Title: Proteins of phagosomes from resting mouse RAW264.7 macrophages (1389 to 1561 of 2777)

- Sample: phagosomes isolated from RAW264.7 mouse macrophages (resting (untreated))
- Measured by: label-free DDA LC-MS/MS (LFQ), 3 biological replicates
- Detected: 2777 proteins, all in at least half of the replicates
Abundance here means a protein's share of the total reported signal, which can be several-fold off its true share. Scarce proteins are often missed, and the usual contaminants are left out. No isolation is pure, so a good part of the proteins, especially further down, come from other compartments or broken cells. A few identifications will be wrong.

rank	gene	protein	abundance (ppm)	usual_location
1389	Wnk1	Serine/threonine-protein kinase WNK1	55	cytoplasm and nucleus
1390	Vps4b	Vacuolar protein sorting-associated protein 4B	55	late endosome membrane
1391	P2rx7	P2X purinoceptor 7	55	cell membrane
1392	Dbnl	Drebrin-like protein	54	cytoplasm and cytoskeleton
1393	Pum1	Pumilio homolog 1	54	cytoplasm and p-body
1394	Atp13a1	Endoplasmic reticulum transmembrane helix translocase	54	endoplasmic reticulum
1395	Pcnt	Pericentrin	54	cytoplasm and cytoskeleton
1396	Cpsf7	Cleavage and polyadenylation specificity factor subunit 7	54	nucleus and cytoplasm
1397	Atp7a	Copper-transporting ATPase 1	54	Golgi and cell membrane
1398	Casp3	Caspase-3	53	cytoplasm
1399	Prdx2	Peroxiredoxin-2	53	cytoplasm
1400	Nceh1	Neutral cholesterol ester hydrolase 1	53	cell membrane and microsome
1401	Lrpap1	Alpha-2-macroglobulin receptor-associated protein	53	rough endoplasmic reticulum lumen and endoplasmic reticulum
1402	Adcy7	Adenylate cyclase type 7	53	membrane
1403	Washc2	WASH complex subunit 2	53	early endosome membrane and cell membrane
1404	Mavs	Mitochondrial antiviral-signaling protein	53	mitochondrion and peroxisome
1405	Egln1	Egl nine homolog 1	53	cytoplasm and nucleus
1406	Rgs19	Regulator of G-protein signaling 19	53	membrane
1407	Tlr13	Toll-like receptor 13	53	endosome membrane
1408	Tmem38b	Trimeric intracellular cation channel type B	53	endoplasmic reticulum
1409	Cbr3	Carbonyl reductase [NADPH] 3	53	cytoplasm
1410	Snrpd2	Small nuclear ribonucleoprotein Sm D2	52	cytoplasm and cytosol
1411	Niban1	Protein Niban 1	52	cytoplasm and membrane
1412	Mink1	Misshapen-like kinase 1	52	cytoplasm and postsynaptic density
1413	Tpx2	Targeting protein for Xklp2	52	nucleus and cytoplasm
1414	Abcg1	ATP-binding cassette sub-family G member 1	52	endoplasmic reticulum and Golgi
1415	Gsdmd	Gasdermin-D	52	cytoplasm and cytosol
1416	Eepd1	Endonuclease/exonuclease/phosphatase family domain-containing protein 1	52	
1417	Psmd2	26S proteasome non-ATPase regulatory subunit 2	52	
1418	Q6PIU9	Uncharacterized protein FLJ45252 homolog	52	
1419	Snrpa	U1 small nuclear ribonucleoprotein A	52	nucleus
1420	Cndp2	Cytosolic non-specific dipeptidase	52	cytoplasm
1421	Rfc3	Replication factor C subunit 3	51	nucleus
1422	Stt3b	Dolichyl-diphosphooligosaccharide--protein glycosyltransferase subunit STT3B	51	endoplasmic reticulum
1423	Zc3h11a	Zinc finger CCCH domain-containing protein 11A	51	nucleus
1424	Abl2	Tyrosine-protein kinase ABL2	51	cytoplasm and cytoskeleton
1425	Cd47	Leukocyte surface antigen CD47	51	cell membrane
1426	Map3k20	Mitogen-activated protein kinase kinase kinase 20	51	cytoplasm and nucleus
1427	Clcc1	Chloride channel CLIC-like protein 1	51	endoplasmic reticulum
1428	Smad2	Mothers against decapentaplegic homolog 2	51	cytoplasm and nucleus
1429	Ankrd17	Ankyrin repeat domain-containing protein 17	51	cytoplasm and nucleus
1430	Sec31a	Protein transport protein Sec31A	51	cytoplasm and cytoplasmic vesicle
1431	Ube2q2	Ubiquitin-conjugating enzyme E2 Q2	50	cytoplasm
1432	Etf1	Eukaryotic peptide chain release factor subunit 1	50	cytoplasm
1433	Alyref/Alyref2	THO complex subunit 4	50	nucleus and cytoplasm
1434	Stx4	Syntaxin-4	50	cell membrane and cell projection
1435	Snx6	Sorting nexin-6	50	early endosome membrane and cytoplasmic vesicle
1436	Cbl	E3 ubiquitin-protein ligase CBL	50	cytoplasm and cell membrane
1437	Fubp1	Far upstream element-binding protein 1	50	nucleus
1438	Nup210	Nuclear pore membrane glycoprotein 210	50	nucleus and nuclear pore complex
1439	Msto1	Protein misato homolog 1	50	mitochondrion and cytoplasm
1440	Ndufs3	NADH dehydrogenase [ubiquinone] iron-sulfur protein 3, mitochondrial	50	mitochondrion
1441	Chp1	Calcineurin B homologous protein 1	50	nucleus and cytoplasm
1442	Znrf2	E3 ubiquitin-protein ligase ZNRF2	50	endosome membrane and lysosome
1443	Polr2b	DNA-directed RNA polymerase II subunit RPB2	50	nucleus
1444	Sfxn3	Sideroflexin-3	49	mitochondrion
1445	Vps11	Vacuolar protein sorting-associated protein 11 homolog	49	late endosome membrane and lysosome
1446	Tnpo1	Transportin-1	49	cytoplasm and nucleus
1447	Nckap1l	Nck-associated protein 1-like	49	membrane and cytoplasm
1448	Slc25a13	Electrogenic aspartate/glutamate antiporter SLC25A13, mitochondrial	49	mitochondrion
1449	Bop1	Ribosome biogenesis protein BOP1	49	nucleus and nucleolus
1450	Rock2	Rho-associated protein kinase 2	49	cytoplasm and cell membrane
1451	Kif22	Kinesin-like protein KIF22	49	nucleus and cytoplasm
1452	Esyt2	Extended synaptotagmin-2	49	cell membrane and endoplasmic reticulum
1453	Timm23	Mitochondrial import inner membrane translocase subunit Tim23	49	mitochondrion
1454	Mtmr1	Phosphatidylinositol-3-phosphate phosphatase MTMR1	49	cell membrane and cytoplasm
1455	Sod1	Superoxide dismutase [Cu-Zn]	49	cytoplasm and nucleus
1456	Soat1	Sterol O-acyltransferase 1	49	endoplasmic reticulum
1457	Mcl1	Induced myeloid leukemia cell differentiation protein Mcl-1 homolog	49	membrane and cytoplasm
1458	Ncln	BOS complex subunit NCLN	49	endoplasmic reticulum
1459	Pds5a	Sister chromatid cohesion protein PDS5 homolog A	49	nucleus
1460	Plaa	Phospholipase A-2-activating protein	49	nucleus and cytoplasm
1461	Pcbp2/Pcbp3	Poly(rC)-binding protein 2	48	nucleus and cytoplasm
1462	Nagpa	N-acetylglucosamine-1-phosphodiester alpha-N-acetylglucosaminidase	48	Golgi
1463	Sap18	Histone deacetylase complex subunit SAP18	48	nucleus and cytoplasm
1464	Ncapd2	Condensin complex subunit 1	48	nucleus and cytoplasm
1465	Nob1	RNA-binding protein NOB1	48	nucleus
1466	Actr3	Actin-related protein 3	48	cytoplasm and cytoskeleton
1467	Chchd2	Coiled-coil-helix-coiled-coil-helix domain-containing protein 2	48	nucleus and mitochondrion
1468	Gng2	Guanine nucleotide-binding protein G(I)/G(S)/G(O) subunit gamma-2	48	cell membrane
1469	Hexa	Beta-hexosaminidase subunit alpha	48	lysosome
1470	Edf1	Endothelial differentiation-related factor 1	48	cytoplasm and nucleus
1471	Tab2	TGF-beta-activated kinase 1 and MAP3K7-binding protein 2	48	membrane and endosome membrane
1472	Elob	Elongin-B	48	nucleus
1473	Smarcb1	SWI/SNF-related matrix-associated actin-dependent regulator of chromatin subfamily B member 1	48	nucleus
1474	Glrx2	Glutaredoxin-2, mitochondrial	48	mitochondrion and nucleus
1475	Ninj1	Ninjurin-1	48	cell membrane and synaptic cell membrane
1476	Inf2	Inverted formin-2	48	cytoplasm and perinuclear region
1477	Spp1	Osteopontin	48	secreted
1478	Map2k1	Dual specificity mitogen-activated protein kinase kinase 1	48	cytoplasm and cytoskeleton
1479	Gmip	GEM-interacting protein	48	
1480	Nans	N-acetylneuraminate-9-phosphate synthase	47	cytoplasm
1481	Prkcsh	Glucosidase 2 subunit beta	47	endoplasmic reticulum
1482	Mcm4	DNA replication licensing factor MCM4	47	nucleus and chromosome
1483	Ap1g1	AP-1 complex subunit gamma-1	47	Golgi and cytoplasmic vesicle
1484	Chmp2a	Charged multivesicular body protein 2a	47	late endosome membrane and cytoplasm
1485	Adam17	Disintegrin and metalloproteinase domain-containing protein 17	47	cell membrane and secreted
1486	Aimp2	Aminoacyl tRNA synthase complex-interacting multifunctional protein 2	47	cytoplasm and cytosol
1487	Mfap1b/Mfap1a	Microfibrillar-associated protein 1B	47	nucleus
1488	Nt5c	5'(3')-deoxyribonucleotidase, cytosolic type	47	cytoplasm
1489	Cbx3	Chromobox protein homolog 3	47	nucleus
1490	Bcap29	B-cell receptor-associated protein 29	47	endoplasmic reticulum
1491	Ncaph	Condensin complex subunit 2	47	nucleus and cytoplasm
1492	Rfc4	Replication factor C subunit 4	47	nucleus
1493	Apool	MICOS complex subunit Mic27	47	mitochondrion
1494	Psmc1	26S proteasome regulatory subunit 4	47	cytoplasm and nucleus
1495	Map2k2	Dual specificity mitogen-activated protein kinase kinase 2	47	cytoplasm and membrane
1496	Sfxn1	Sideroflexin-1	47	mitochondrion
1497	Arid1a	AT-rich interactive domain-containing protein 1A	47	nucleus
1498	Tecr	Very-long-chain enoyl-CoA reductase	47	endoplasmic reticulum
1499	Snx16	Sorting nexin-16	47	early endosome membrane and late endosome membrane
1500	Gatm	Glycine amidinotransferase, mitochondrial	47	mitochondrion
1501	Blvra	Biliverdin reductase A	47	cytoplasm and cytosol
1502	Nap1l1	Nucleosome assembly protein 1-like 1	46	nucleus and cytoplasm
1503	Farsb	Phenylalanine--tRNA ligase beta subunit	46	cytoplasm
1504	Vamp2	Vesicle-associated membrane protein 2	46	cytoplasmic vesicle and secretory vesicle
1505	Dgkz	Diacylglycerol kinase zeta	46	nucleus and cytoplasm
1506	Acp2	Lysosomal acid phosphatase	46	lysosome
1507	Psma7/Psma8	Proteasome subunit alpha type-7	46	cytoplasm and nucleus
1508	Itgal	Integrin alpha-L	46	cell membrane
1509	Crtc3	CREB-regulated transcription coactivator 3	46	nucleus and cytoplasm
1510	Gspt1	Eukaryotic peptide chain release factor GTP-binding subunit ERF3A	46	
1511	Q80WR5	UPF0688 protein C1orf174 homolog	46	nucleus
1512	Sel1l	Protein sel-1 homolog 1	46	endoplasmic reticulum
1513	Dhx36	ATP-dependent DNA/RNA helicase DHX36	46	nucleus and cytoplasm
1514	Vps45	Vacuolar protein sorting-associated protein 45	46	Golgi and endosome membrane
1515	Rab12	Ras-related protein Rab-12	46	recycling endosome membrane and lysosome
1516	Fkbp8	Peptidyl-prolyl cis-trans isomerase FKBP8	46	mitochondrion
1517	Zmiz1	Zinc finger MIZ domain-containing protein 1	46	nucleus and nucleoplasm
1518	Ttyh3	Protein tweety homolog 3	46	cell membrane
1519	Rbx1	E3 ubiquitin-protein ligase RBX1	46	cytoplasm and nucleus
1520	Pirb	Paired immunoglobulin-like receptor B	46	cell membrane
1521	Ndufb11	NADH dehydrogenase [ubiquinone] 1 beta subcomplex subunit 11, mitochondrial	45	mitochondrion
1522	Rpl17	Large ribosomal subunit protein uL22	45	cytoplasm
1523	Sipa1l3	Signal-induced proliferation-associated 1-like protein 3	45	apical cell membrane
1524	Ripk1	Receptor-interacting serine/threonine-protein kinase 1	45	cytoplasm and cell membrane
1525	Mvp	Major vault protein	45	cytoplasm and nucleus
1526	Tmem175	Endosomal/lysosomal proton channel TMEM175	45	endosome membrane and lysosome
1527	Lin7c	Protein lin-7 homolog C	45	cell membrane and basolateral cell membrane
1528	Cetn3	Centrin-3	45	cytoplasm and cytoskeleton
1529	Hltf	Helicase-like transcription factor	45	cytoplasm and nucleus
1530	Plekha2	Pleckstrin homology domain-containing family A member 2	45	cytoplasm and cell membrane
1531	Gng10	Guanine nucleotide-binding protein G(I)/G(S)/G(O) subunit gamma-10	45	cell membrane
1532	Pld3	5'-3' exonuclease PLD3	45	endoplasmic reticulum and lysosome
1533	Emg1	Ribosomal RNA small subunit methyltransferase NEP1	45	nucleus and nucleolus
1534	Psmd11	26S proteasome non-ATPase regulatory subunit 11	45	
1535	Dusp3	Dual specificity protein phosphatase 3	45	nucleus and cytoplasm
1536	Thrap3	Thyroid hormone receptor-associated protein 3	45	nucleus and nucleoplasm
1537	Skp1	S-phase kinase-associated protein 1	45	
1538	Anapc10	Anaphase-promoting complex subunit 10	44	
1539	Slc39a7	Zinc transporter SLC39A7	44	endoplasmic reticulum and Golgi
1540	Ndufa8	NADH dehydrogenase [ubiquinone] 1 alpha subcomplex subunit 8	44	mitochondrion
1541	Prpsap2	Phosphoribosyl pyrophosphate synthase-associated protein 2	44	
1542	Edc4	Enhancer of mRNA-decapping protein 4	44	cytoplasm and p-body
1543	Igfbp3	Insulin-like growth factor-binding protein 3	44	secreted
1544	Lmbrd2	G-protein coupled receptor-associated protein LMBRD2	44	cell membrane
1545	Pafah1b1	Platelet-activating factor acetylhydrolase IB subunit beta	44	cytoplasm and cytoskeleton
1546	Dstn	Destrin	44	
1547	Scfd1	Sec1 family domain-containing protein 1	44	cytoplasm and endoplasmic reticulum
1548	Cyth4	Cytohesin-4	44	cell membrane
1549	Psma5	Proteasome subunit alpha type-5	44	cytoplasm and nucleus
1550	C5ar1	C5a anaphylatoxin chemotactic receptor 1	44	cell membrane and cytoplasmic vesicle
1551	Polr2h	DNA-directed RNA polymerases I, II, and III subunit RPABC3	44	nucleus and nucleolus
1552	Col18a1	Collagen alpha-1(XVIII) chain	44	secreted and extracellular space
1553	Ykt6	Synaptobrevin homolog YKT6	44	cytoplasm and cytosol
1554	Stx3	Syntaxin-3	44	membrane and photoreceptor inner segment
1555	Klc1	Kinesin light chain 1	44	cell projection and growth cone
1556	Cmc2	COX assembly mitochondrial protein 2 homolog	44	mitochondrion
1557	Kif20a	Kinesin-like protein KIF20A	44	Golgi and cytoplasm
1558	Vrk1	Serine/threonine-protein kinase VRK1	44	nucleus and cytoplasm
1559	Tpt1	Translationally-controlled tumor protein	44	cytoplasm
1560	Rad50	DNA repair protein RAD50	44	nucleus and chromosome
1561	Reps1	RalBP1-associated Eps domain-containing protein 1	44	membrane and clathrin-coated pit